Title: 3-Carboxyadipic acid

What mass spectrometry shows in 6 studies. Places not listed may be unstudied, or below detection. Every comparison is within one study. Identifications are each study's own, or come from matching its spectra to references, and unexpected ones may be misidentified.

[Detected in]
  feces (Homo sapiens) — 2 studies
  cecal contents (Mus musculus) — 1 study
  cecal contents (Mus musculus with Clostridioides difficile) — 1 study
  rumen fluid (Ovis aries) — 1 study
  blood plasma (Rattus norvegicus) — 1 study
  feces (microbial community with Homo sapiens) — 1 study

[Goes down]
  cecal content of cefoperazone-treated adult C57BL/6 mice; 30 h after C. difficile challenge vs before challenge: 2x (n=7)